# Drought versus well-watered leaves of holm oak seedlings from a Seville population

Seedlings grown from holm oak acorns from Seville province were either watered normally or subjected to drought, and leaves were sampled from plants without visible damage. Drought and root infection by Phytophthora cinnamomi are the main causes of holm oak decline.

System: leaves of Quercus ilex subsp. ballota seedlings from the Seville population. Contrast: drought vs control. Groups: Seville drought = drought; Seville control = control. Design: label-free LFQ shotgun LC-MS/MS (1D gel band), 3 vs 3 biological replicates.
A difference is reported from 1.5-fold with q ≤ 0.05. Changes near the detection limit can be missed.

Of 1686 proteins tested, 4 were higher and 2 lower in “Seville drought” than in “Seville control”.

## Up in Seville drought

| id | description | fold change | consistent replicates |
| --- | --- | --- | --- |
| qilexprot_69707hsp1722.0 | qilexprot_69707 | 14x | 3/3 |
| qilexprot_56709hsp217.5 | qilexprot_56709 | 11x | 3/3 |
| qilexprot_55307HSP22Small | qilexprot_55307 | 10x | 3/3 |
| qilexprot_47105sHSPSmall | qilexprot_47105 | 8.1x | 3/3 |

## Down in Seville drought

| gene or accession | name | fold change | consistent replicates |
| --- | --- | --- | --- |
| qilexprot_44290pr10Major | qilexprot_44290 | 35x | 3/3 |
| qilexprot_52609b9-cis-epoxycarotenoid | qilexprot_52609 | 7.2x | 3/3 |

Four of the increases are small heat shock proteins, chaperones that prevent protein aggregation and commonly accumulate under water deficit. A PR-10 family protein annotated as a major allergen is much lower under drought.